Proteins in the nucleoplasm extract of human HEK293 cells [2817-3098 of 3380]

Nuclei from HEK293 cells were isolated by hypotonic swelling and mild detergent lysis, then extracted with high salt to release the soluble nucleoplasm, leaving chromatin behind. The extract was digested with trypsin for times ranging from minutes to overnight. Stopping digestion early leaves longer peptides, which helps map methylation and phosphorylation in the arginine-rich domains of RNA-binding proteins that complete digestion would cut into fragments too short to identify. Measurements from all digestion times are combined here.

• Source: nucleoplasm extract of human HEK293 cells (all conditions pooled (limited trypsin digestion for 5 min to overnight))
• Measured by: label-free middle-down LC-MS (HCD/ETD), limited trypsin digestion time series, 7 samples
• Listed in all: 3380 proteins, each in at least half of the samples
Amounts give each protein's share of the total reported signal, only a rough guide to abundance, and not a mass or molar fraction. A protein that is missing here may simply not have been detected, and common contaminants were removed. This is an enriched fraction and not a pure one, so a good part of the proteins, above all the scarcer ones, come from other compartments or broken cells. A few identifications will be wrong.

symbol	protein_name	abundance (ppm)	annotated_in
NUB1	NEDD8 ultimate buster 1	9.3	nucleus
PFDN5	Prefoldin subunit 5	9.2	nucleus and cytoplasm
CCNB2	G2/mitotic-specific cyclin-B2	9.2	
TSNAX	Translin-associated protein X	9.2	cytoplasm and perinuclear region
SAR1B	Small COPII coat GTPase SAR1B	9.2	endoplasmic reticulum and Golgi
NFXL1	NF-X1-type zinc finger protein NFXL1	9.2	membrane
NECTIN2	Nectin-2	9.2	cell membrane
PPM1F	Protein phosphatase 1F	9.1	
BIRC5	Baculoviral IAP repeat-containing protein 5	9.1	cytoplasm and nucleus
RAD18	E3 ubiquitin-protein ligase RAD18	9.1	nucleus and cytoplasm
NME3	Nucleoside diphosphate kinase 3	9.1	mitochondrion and cytoplasm
CDK5RAP3	CDK5 regulatory subunit-associated protein 3	9.1	endoplasmic reticulum and cytoplasm
NDUFB11	NADH dehydrogenase [ubiquinone] 1 beta subcomplex subunit 11, mitochondrial	9.1	mitochondrion
C1orf122	Uncharacterized protein C1orf122	9.1	
POM121	Nuclear envelope pore membrane protein POM 121	9.1	nucleus and nuclear pore complex
CUL5	Cullin-5	9	nucleus
CPOX	Oxygen-dependent coproporphyrinogen-III oxidase, mitochondrial	9	mitochondrion
NEMP1	Nuclear envelope integral membrane protein 1	9	nucleus
CSNK1E/CSNK1D	Casein kinase I isoform epsilon	9	cytoplasm and nucleus
FAR1	Fatty acyl-CoA reductase 1	9	peroxisome
NUCB1	Nucleobindin-1	9	Golgi and cytoplasm
SPTY2D1	Protein SPT2 homolog	8.9	nucleus and nucleolus
HRAS	GTPase HRas	8.9	cell membrane and Golgi
ARID1B	AT-rich interactive domain-containing protein 1B	8.9	nucleus
ATXN10	Ataxin-10	8.9	cytoplasm and perinuclear region
SLC27A4	Long-chain fatty acid transport protein 4	8.9	endoplasmic reticulum
PAWR	PRKC apoptosis WT1 regulator protein	8.9	cytoplasm and nucleus
MYCBP	c-Myc-binding protein	8.9	cytoplasm and nucleus
PIP4P1	Type 1 phosphatidylinositol 4,5-bisphosphate 4-phosphatase	8.9	late endosome membrane and lysosome
NDRG1	Protein NDRG1	8.9	cytoplasm and cytosol
DPP3	Dipeptidyl peptidase 3	8.8	cytoplasm and cytosol
HLA-A	HLA class I histocompatibility antigen, A alpha chain	8.8	cell membrane and endoplasmic reticulum
CARS2	Probable cysteine--tRNA ligase, mitochondrial	8.8	mitochondrion
PIGT	GPI-anchor transamidase component PIGT	8.8	endoplasmic reticulum
PHF14	PHD finger protein 14	8.8	nucleus and chromosome
PSME2	Proteasome activator complex subunit 2	8.8	
NHLRC2	NHL repeat-containing protein 2	8.8	cytoplasm and cytosol
P3H1	Prolyl 3-hydroxylase 1	8.8	endoplasmic reticulum and secreted
QTRT1	Queuine tRNA-ribosyltransferase catalytic subunit 1	8.7	cytoplasm and mitochondrion
UBE4A	Ubiquitin conjugation factor E4 A	8.7	cytoplasm
MKRN2	E3 ubiquitin-protein ligase makorin-2	8.7	cytoplasm and nucleus
GPATCH11	G patch domain-containing protein 11	8.6	chromosome and centromere
AP2A1	AP-2 complex subunit alpha-1	8.6	cell membrane and membrane
EHD4	EH domain-containing protein 4	8.6	early endosome membrane and recycling endosome membrane
SLK	STE20-like serine/threonine-protein kinase	8.6	cytoplasm
INTS12	Integrator complex subunit 12	8.6	nucleus
BAG6	Large proline-rich protein BAG6	8.5	cytoplasm and cytosol
PTPRF	Receptor-type tyrosine-protein phosphatase F	8.5	membrane
PPP2R1B	Serine/threonine-protein phosphatase 2A 65 kDa regulatory subunit A beta isoform	8.5	
MEN1	Menin	8.5	nucleus
POLR1D	DNA-directed RNA polymerases I and III subunit RPAC2	8.5	
ABCD3	ATP-binding cassette sub-family D member 3	8.5	peroxisome
TIMM10B	Mitochondrial import inner membrane translocase subunit Tim10 B	8.4	mitochondrion
TSSC4	U5 small nuclear ribonucleoprotein TSSC4	8.4	nucleus and cytoplasm
KAT6A	Histone acetyltransferase KAT6A	8.4	nucleus and nucleolus
RBM38	RNA-binding protein 38	8.4	cytoplasm and cytosol
BCCIP	BRCA2 and CDKN1A-interacting protein	8.4	nucleus and cytoplasm
ARID4A	AT-rich interactive domain-containing protein 4A	8.4	nucleus
TEAD1/TEAD2/TEAD4	Transcriptional enhancer factor TEF-1	8.4	nucleus
ISG20L2	Interferon-stimulated 20 kDa exonuclease-like 2	8.4	nucleus and nucleolus
SPIN1	Spindlin-1	8.3	nucleus and nucleolus
CDCA2	Cell division cycle-associated protein 2	8.3	nucleus
RTF2	Replication termination factor 2	8.3	chromosome
PHIP	PH-interacting protein	8.2	nucleus
CSK	Tyrosine-protein kinase CSK	8.2	cytoplasm and cell membrane
NELFB	Negative elongation factor B	8.1	nucleus
ASCC2	Activating signal cointegrator 1 complex subunit 2	8.1	nucleus
SSR1	Translocon-associated protein subunit alpha	8.1	endoplasmic reticulum
APLP2	Amyloid beta precursor like protein 2	8.1	cell membrane and nucleus
PALS1	Protein PALS1	8.1	Golgi and cell membrane
DDI2	Protein DDI1 homolog 2	8	cytoplasm and cytosol
INTS9	Integrator complex subunit 9	8	nucleus and cytoplasm
ABCC4	ATP-binding cassette sub-family C member 4	8	basolateral cell membrane and apical cell membrane
DCAKD	Dephospho-CoA kinase domain-containing protein	8	
IRF2BP1	Interferon regulatory factor 2-binding protein 1	8	nucleus
FHOD1	FH1/FH2 domain-containing protein 1	8	cytoplasm and cytoskeleton
POLR2H	DNA-directed RNA polymerases I, II, and III subunit RPABC3	7.9	nucleus and nucleolus
POLR3B	DNA-directed RNA polymerase III subunit RPC2	7.9	nucleus and cytoplasm
OSBPL9	Oxysterol-binding protein-related protein 9	7.9	late endosome membrane and Golgi
PNISR	Arginine/serine-rich protein PNISR	7.9	nucleus
ALCAM	CD166 antigen	7.9	cell membrane and cell projection
UGP2	UTP--glucose-1-phosphate uridylyltransferase	7.9	cytoplasm
PDF	Peptide deformylase, mitochondrial	7.8	mitochondrion
RAP2B	Ras-related protein Rap-2b	7.8	recycling endosome membrane
SGO2	Shugoshin 2	7.8	nucleus and chromosome
DDX20	Probable ATP-dependent RNA helicase DDX20	7.8	cytoplasm and nucleus
TFB2M	Dimethyladenosine transferase 2, mitochondrial	7.8	mitochondrion
CLP1	Polyribonucleotide 5'-hydroxyl-kinase Clp1	7.7	nucleus
PPIL2	RING-type E3 ubiquitin-protein ligase PPIL2	7.7	nucleus
SLC39A10	Zinc transporter ZIP10	7.7	cell membrane and apical cell membrane
BCORL1	BCL-6 corepressor-like protein 1	7.7	nucleus
IMPA1	Inositol monophosphatase 1	7.7	cytoplasm
XPA	DNA repair protein complementing XP-A cells	7.7	nucleus
BRCC3	Lys-63-specific deubiquitinase BRCC36	7.7	nucleus and cytoplasm
TOMM6	Mitochondrial import receptor subunit TOM6 homolog	7.6	mitochondrion
POLA2	DNA polymerase alpha subunit B	7.6	nucleus
TMED5	Transmembrane emp24 domain-containing protein 5	7.6	endoplasmic reticulum and Golgi
SMTN	Smoothelin	7.6	cytoplasm and cytoskeleton
RBM7	RNA-binding protein 7	7.6	nucleus and nucleoplasm
SCOC	Short coiled-coil protein	7.5	Golgi and cytoplasm
BTN2A1	Butyrophilin subfamily 2 member A1	7.5	membrane
MAP7D3	MAP7 domain-containing protein 3	7.5	cytoplasm and cytoskeleton
CSTF1	Cleavage stimulation factor subunit 1	7.5	nucleus
NOVA2/NOVA1	RNA-binding protein Nova-2	7.5	nucleus
CNOT9	CCR4-NOT transcription complex subunit 9	7.5	nucleus and cytoplasm
IDI1	Isopentenyl-diphosphate Delta-isomerase 1	7.5	peroxisome
EYA3	Protein phosphatase EYA3	7.5	cytoplasm and nucleus
RPS27L	Ribosomal protein eS27-like	7.5	
DHFR	Dihydrofolate reductase	7.4	mitochondrion and cytoplasm
DHX40	Probable ATP-dependent RNA helicase DHX40	7.4	
AGPAT1	1-acyl-sn-glycerol-3-phosphate acyltransferase alpha	7.4	endoplasmic reticulum
POLR3C	DNA-directed RNA polymerase III subunit RPC3	7.4	nucleus
ECSIT	Evolutionarily conserved signaling intermediate in Toll pathway, mitochondrial	7.4	cytoplasm and nucleus
DCPS	m7GpppX diphosphatase	7.4	cytoplasm and nucleus
FARP1	FERM, ARHGEF and pleckstrin domain-containing protein 1	7.4	cell membrane and synapse
ATP6V1D	V-type proton ATPase subunit D	7.4	membrane and cytoplasmic vesicle
TRIP13	Pachytene checkpoint protein 2 homolog	7.4	
PDPR	Pyruvate dehydrogenase phosphatase regulatory subunit, mitochondrial	7.4	mitochondrion
ZNF629	Zinc finger protein 629	7.4	nucleus
UBA6	Ubiquitin-like modifier-activating enzyme 6	7.3	
SLC35E1	Solute carrier family 35 member E1	7.3	membrane
BRK1	Protein BRICK1	7.3	cytoplasm and cytoskeleton
NLN	Neurolysin, mitochondrial	7.3	mitochondrion and cytoplasm
MAP1S	Microtubule-associated protein 1S	7.3	nucleus and cytoplasm
CYB5R1	NADH-cytochrome b5 reductase 1	7.2	membrane
ECT2	Protein ECT2	7.2	nucleus and cytoplasm
HMG20B	SWI/SNF-related matrix-associated actin-dependent regulator of chromatin subfamily E member 1-related	7.2	nucleus and chromosome
KLC4	Kinesin light chain 4	7.2	cytoplasm and cytoskeleton
MRGBP	MRG/MORF4L-binding protein	7.2	nucleus
ABHD14B	Putative protein-lysine deacylase ABHD14B	7.2	cytoplasm and nucleus
SEC24B	Protein transport protein Sec24B	7.2	cytoplasmic vesicle and copii-coated vesicle membrane
DHCR7	7-dehydrocholesterol reductase	7.2	endoplasmic reticulum
NARS2	Asparaginyl-tRNA synthetase	7.1	mitochondrion
DNAAF5	Dynein axonemal assembly factor 5	7.1	cytoplasm and dynein axonemal particle
LAMTOR2	Ragulator complex protein LAMTOR2	7.1	late endosome membrane and lysosome
DIMT1	Dimethyladenosine transferase	7.1	nucleus and nucleoplasm
TMT1A	Thiol S-methyltransferase TMT1A	7.1	lipid droplet and endoplasmic reticulum
MARS2	Methionine--tRNA ligase, mitochondrial	7.1	mitochondrion
L3MBTL3	Lethal(3)malignant brain tumor-like protein 3	7.1	nucleus
SNX27	Sorting nexin-27	7.1	early endosome membrane and cytoplasm
BTAF1	TATA-binding protein-associated factor 172	7	nucleus
AP3D1	AP-3 complex subunit delta-1	7	cytoplasm and Golgi
NXT1	NTF2-related export protein 1	7	nucleus and cytoplasm
HK2	Hexokinase-2	7	mitochondrion and cytoplasm
SLX9	Ribosome biogenesis protein SLX9 homolog	7	nucleus and nucleolus
CIAO2B	Cytosolic iron-sulfur assembly component 2B	7	nucleus and cytoplasm
WDFY1	WD repeat and FYVE domain-containing protein 1	7	early endosome
MTA3	Metastasis-associated protein MTA3	7	nucleus and cytoplasm
SLMAP	Sarcolemmal membrane-associated protein	7	cell membrane and sarcolemma
PPP2R5E	Serine/threonine-protein phosphatase 2A 56 kDa regulatory subunit epsilon isoform	7	cytoplasm
RSBN1L	Lysine-specific demethylase RSBN1L	7	nucleus
YEATS4	YEATS domain-containing protein 4	6.9	nucleus
ACADS	Short-chain specific acyl-CoA dehydrogenase, mitochondrial	6.9	mitochondrion
UBE2S	Ubiquitin-conjugating enzyme E2 S	6.9	
TAF1	Transcription initiation factor TFIID subunit 1	6.9	nucleus
FCF1	rRNA-processing protein FCF1 homolog	6.9	nucleus and nucleolus
GRPEL2	GrpE protein homolog 2, mitochondrial	6.9	mitochondrion
ZNF503	Zinc finger protein 503	6.8	nucleus
CRKL	Crk-like protein	6.8	
AIF1L	Allograft inflammatory factor 1-like	6.8	cytoplasm and cytoskeleton
GATD1	Glutamine amidotransferase-like class 1 domain-containing protein 1	6.8	secreted and early endosome
ATF2	Cyclic AMP-dependent transcription factor ATF-2	6.8	nucleus and cytoplasm
GAN	Gigaxonin	6.7	cytoplasm and cytoskeleton
PPP2R2A	Serine/threonine-protein phosphatase 2A 55 kDa regulatory subunit B alpha isoform	6.7	
CETN3	Centrin-3	6.7	cytoplasm and cytoskeleton
ORC4	Origin recognition complex subunit 4	6.7	nucleus
PLOD2	Procollagen-lysine,2-oxoglutarate 5-dioxygenase 2	6.6	rough endoplasmic reticulum membrane
VTA1	Vacuolar protein sorting-associated protein VTA1 homolog	6.6	cytoplasm and endosome membrane
TMCO1	Calcium load-activated calcium channel	6.6	endoplasmic reticulum and Golgi
GCAT	2-amino-3-ketobutyrate coenzyme A ligase, mitochondrial	6.6	mitochondrion and nucleus
PVR	Poliovirus receptor	6.6	cell membrane and secreted
NDUFAF1	Complex I intermediate-associated protein 30, mitochondrial	6.6	mitochondrion
WRAP53	Telomerase Cajal body protein 1	6.6	nucleus and cajal body
GABPA	GA-binding protein alpha chain	6.5	nucleus
DNAAF10	Dynein axonemal assembly factor 10	6.5	dynein axonemal particle
NEDD1	Protein NEDD1	6.5	cytoplasm and cytoskeleton
BRMS1L	Breast cancer metastasis-suppressor 1-like protein	6.5	nucleus
CSPG4	Chondroitin sulfate proteoglycan 4	6.5	cell membrane and apical cell membrane
ATP11C	Phospholipid-transporting ATPase IG	6.5	cell membrane and endoplasmic reticulum
KIF18B	Kinesin-like protein KIF18B	6.5	nucleus and cytoplasm
CTSC	Dipeptidyl peptidase 1	6.5	lysosome
ALG1	Chitobiosyldiphosphodolichol beta-mannosyltransferase	6.4	endoplasmic reticulum
ANXA7	Annexin A7	6.4	
ZNF830	Zinc finger protein 830	6.4	nucleus and chromosome
MTFR1L	Mitochondrial fission regulator 1-like	6.4	mitochondrion
SRR	Serine racemase	6.4	
FASTKD5	FAST kinase domain-containing protein 5, mitochondrial	6.4	mitochondrion
NTHL1	Endonuclease III-like protein 1	6.4	nucleus and mitochondrion
UROD	Uroporphyrinogen decarboxylase	6.4	cytoplasm and cytosol
GGA2	ADP-ribosylation factor-binding protein GGA2	6.4	Golgi and endosome membrane
MCAM	Cell surface glycoprotein MUC18	6.3	membrane
CCDC22	Coiled-coil domain-containing protein 22	6.3	endosome and cytoplasm
PSMC3IP	Homologous-pairing protein 2 homolog	6.3	nucleus
GBA1	Lysosomal acid glucosylceramidase	6.3	lysosome
NIF3L1	NIF3-like protein 1	6.3	cytoplasm and nucleus
MCU	Calcium uniporter protein, mitochondrial	6.2	mitochondrion
PSMA6	Proteasome subunit alpha type-6	6.2	cytoplasm and nucleus
ZCRB1	Zinc finger CCHC-type and RNA-binding motif-containing protein 1	6.2	nucleus and nucleoplasm
MED6	Mediator of RNA polymerase II transcription subunit 6	6.2	nucleus
SFXN2	Sideroflexin-2	6.2	mitochondrion
TAMM41	Phosphatidate cytidylyltransferase, mitochondrial	6.2	mitochondrion
PIP4K2A	Phosphatidylinositol 5-phosphate 4-kinase type-2 alpha	6.2	cell membrane and nucleus
ACOT8	Acyl-coenzyme A thioesterase 8	6.2	peroxisome
NT5C3A	Cytosolic 5'-nucleotidase 3A	6.2	cytoplasm and endoplasmic reticulum
TIMMDC1	Complex I assembly factor TIMMDC1, mitochondrial	6.2	mitochondrion
ZNF592	Zinc finger protein 592	6.1	nucleus
PIGK	GPI-anchor transamidase	6.1	endoplasmic reticulum
CCNT1	Cyclin-T1	6.1	nucleus
DCTN3	Dynactin subunit 3	6.1	cytoplasm and cytoskeleton
COMTD1	Catechol O-methyltransferase domain-containing protein 1	6.1	membrane
CTNNA2	Catenin alpha-2	6.1	cell membrane and cytoplasm
ATP6V1H	V-type proton ATPase subunit H	6.1	cytoplasmic vesicle and clathrin-coated vesicle membrane
MED24	Mediator of RNA polymerase II transcription subunit 24	6	nucleus
PRPSAP2	Phosphoribosyl pyrophosphate synthase-associated protein 2	6	
GNL1	Guanine nucleotide-binding protein-like 1	6	
SUSD5	Sushi domain-containing protein 5	6	membrane
CDC42BPB	Serine/threonine-protein kinase MRCK beta	6	cytoplasm and cell membrane
INTS4	Integrator complex subunit 4	6	nucleus and cytoplasm
CTSB	Cathepsin B	6	lysosome and melanosome
MOB1A/MOB1B	MOB kinase activator 1A	6	
QDPR	Dihydropteridine reductase	5.9	
TBPL2/TBP	TATA box-binding protein-like 2	5.9	cytoplasm and nucleus
TAF7	Transcription initiation factor TFIID subunit 7	5.9	nucleus
SH3BGRL	Adapter SH3BGRL	5.9	cytoplasm and cytosol
CYCS	Cytochrome c	5.9	mitochondrion
POLR2G	DNA-directed RNA polymerase II subunit RPB7	5.9	nucleus
TEX264	Testis-expressed protein 264	5.9	endoplasmic reticulum and cytoplasmic vesicle
DHX29	ATP-dependent RNA helicase DHX29	5.8	cytoplasm
NFRKB	Nuclear factor related to kappa-B-binding protein	5.8	nucleus
STK3	Serine/threonine-protein kinase 3	5.8	cytoplasm and nucleus
ELF1	ETS-related transcription factor Elf-1	5.8	nucleus
ODR4	Protein odr-4 homolog	5.8	membrane
IST1	IST1 homolog	5.8	cytoplasmic vesicle and cytoplasm
CRIP2	Cysteine-rich protein 2	5.8	
YES1	Tyrosine-protein kinase Yes	5.7	cell membrane and cytoplasm
CREB1	Cyclic AMP-responsive element-binding protein 1	5.7	nucleus
FBXO22	F-box only protein 22	5.7	cytoplasm and nucleus
SHMT1	Serine hydroxymethyltransferase, cytosolic	5.7	cytoplasm
SCD	Stearoyl-CoA desaturase	5.7	endoplasmic reticulum
NSMCE1	Non-structural maintenance of chromosomes element 1 homolog	5.7	nucleus and chromosome
PAPOLA	Poly(A) polymerase alpha	5.6	cytoplasm and nucleus
CLK2	Dual specificity protein kinase CLK2	5.6	nucleus
PDP1	[Pyruvate dehydrogenase [acetyl-transferring]]-phosphatase 1, mitochondrial	5.6	mitochondrion
GMEB1	Glucocorticoid modulatory element-binding protein 1	5.6	nucleus and cytoplasm
NT5DC1	5'-nucleotidase domain-containing protein 1	5.6	
GPAT4	Glycerol-3-phosphate acyltransferase 4	5.6	endoplasmic reticulum
MYG1	MYG1 exonuclease	5.6	nucleus and nucleoplasm
EBP	3-beta-hydroxysteroid-Delta(8),Delta(7)-isomerase	5.6	endoplasmic reticulum and nucleus
PMVK	Phosphomevalonate kinase	5.6	cytoplasm and cytosol
GPR50	Melatonin-related receptor	5.6	cell membrane and postsynaptic density
TSG101	Tumor susceptibility gene 101 protein	5.6	cytoplasm and early endosome membrane
PTDSS1	Phosphatidylserine synthase 1	5.5	endoplasmic reticulum
NFIC	Nuclear factor 1 C-type	5.5	nucleus
COPB1	Coatomer subunit beta	5.5	cytoplasm and Golgi
DLG3	Disks large homolog 3	5.5	
TUBGCP2	Gamma-tubulin complex component 2	5.5	cytoplasm and cytoskeleton
TOM1	Target of Myb1 membrane trafficking protein	5.5	cytoplasm and endosome membrane
UBQLN1	Ubiquilin-1	5.5	cytoplasm and nucleus
PRRC2B	Protein PRRC2B	5.5	
RB1	Retinoblastoma-associated protein	5.5	nucleus and cytoplasm
GSTM2	Glutathione S-transferase Mu 2	5.5	cytoplasm
ZMPSTE24	CAAX prenyl protease 1 homolog	5.5	endoplasmic reticulum and nucleus
PSMB6	Proteasome subunit beta type-6	5.4	cytoplasm and nucleus
HIP1R	Huntingtin-interacting protein 1-related protein	5.4	cytoplasm and perinuclear region
IDE	Insulin-degrading enzyme	5.4	cytoplasm and cytosol
GHDC	GH3 domain-containing protein	5.3	endoplasmic reticulum and nucleus
TOPBP1	DNA topoisomerase 2-binding protein 1	5.3	nucleus and chromosome
PIGS	GPI-anchor transamidase component PIGS	5.3	endoplasmic reticulum
HSDL1	Inactive hydroxysteroid dehydrogenase-like protein 1	5.2	mitochondrion
DCTN5	Dynactin subunit 5	5.2	cytoplasm and cytoskeleton
TNKS1BP1	182 kDa tankyrase-1-binding protein	5.2	nucleus and cytoplasm
SKIC2	Superkiller complex protein 2	5.2	nucleus and cytoplasm
LRRC1	Leucine-rich repeat-containing protein 1	5.2	cytoplasm and membrane
FOXRED1	FAD-dependent oxidoreductase domain-containing protein 1	5.2	mitochondrion
BDH2	Dehydrogenase/reductase SDR family member 6	5.2	cytoplasm
CDCA3	Cell division cycle-associated protein 3	5.2	cytoplasm and cytosol
MCRIP1	Mapk-regulated corepressor-interacting protein 1	5.1	nucleus and cytoplasm
C12orf57	Protein C10	5.1	cytoplasm
NMD3	60S ribosomal export protein NMD3	5.1	cytoplasm and nucleus
VPS26A	Vacuolar protein sorting-associated protein 26A	5.1	cytoplasm and endosome membrane
ITGA6	Integrin alpha-6	5.1	cell membrane
ACTR5	Actin-related protein 5	5.1	nucleus and cytoplasm